ykoF – Putative HMP/thiamine-binding protein YkoF, Bacillus subtilis [O34911]

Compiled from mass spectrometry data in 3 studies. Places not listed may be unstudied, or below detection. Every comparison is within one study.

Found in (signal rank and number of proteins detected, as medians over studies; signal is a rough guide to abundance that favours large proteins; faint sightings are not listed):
spores and germinating cells [no. 830 of 1500 (1 study)]
cultured cells [no. 1100 of 1600 (1 study)]

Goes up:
20 h vs 8 h of biofilm growth [pellicle biofilm of Bacillus subtilis NCIB 3610]: 6x (n=3)
32 h vs 8 h of biofilm growth [pellicle biofilm of Bacillus subtilis NCIB 3610]: 16x (n=3)